Aminotransferase (aat3), Rhizobium favelukesii

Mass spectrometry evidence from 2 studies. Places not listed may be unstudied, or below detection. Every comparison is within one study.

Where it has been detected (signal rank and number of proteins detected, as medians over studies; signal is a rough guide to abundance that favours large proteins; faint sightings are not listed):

• cultured cells: rank 300 of 3300 (1 study)

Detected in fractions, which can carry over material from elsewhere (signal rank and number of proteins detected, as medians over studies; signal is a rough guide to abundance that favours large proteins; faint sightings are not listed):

• cultured cells, membranes: rank 120 of 2800 (1 study)
• cultured cells, cytosol: rank 390 of 1800 (1 study)